# TG 38:0

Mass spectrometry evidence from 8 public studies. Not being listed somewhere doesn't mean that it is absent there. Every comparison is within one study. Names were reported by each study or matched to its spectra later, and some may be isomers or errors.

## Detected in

  blood plasma (Homo sapiens)	2 studies
  aortic valve (Homo sapiens)	1 study
  basal ganglia (Mus musculus)	1 study
  cerebellum (Mus musculus)	1 study
  cerebral cortex (Mus musculus)	1 study
  hippocampus (Mus musculus)	1 study
  hypothalamus (Mus musculus)	1 study
  medulla (Mus musculus)	1 study
  midbrain (Mus musculus)	1 study
  olfactory bulb (Mus musculus)	1 study
  pons (Mus musculus)	1 study
  thalamus (Mus musculus)	1 study
  liver (Mus musculus)	1 study
  blood serum (Rattus norvegicus)	1 study
  kidney (Rattus norvegicus)	1 study
  lung (Rattus norvegicus)	1 study

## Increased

  lauric acid-rich diet vs normal chow, both with vehicle [plasma of female mice with experimental autoimmune encephalomyelitis]: 4200× (n=9)